**Chlorocebus sabaeus CSPG4, Chondroitin sulfate proteoglycan 4**

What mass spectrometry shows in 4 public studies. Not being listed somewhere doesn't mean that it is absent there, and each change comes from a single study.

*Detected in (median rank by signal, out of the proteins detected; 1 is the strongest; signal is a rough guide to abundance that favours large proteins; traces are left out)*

* Vero E6 cells (Chlorocebus sabaeus with Severe acute respiratory syndrome coronavirus 2): no. 1000 of 3900 (2 studies, 520 to 1600)
* COS-7 cells: no. 1700 of 7900 (1 study)
* Vero E6 cells: no. 2100 of 5100 (2 studies, 1500 to 2600)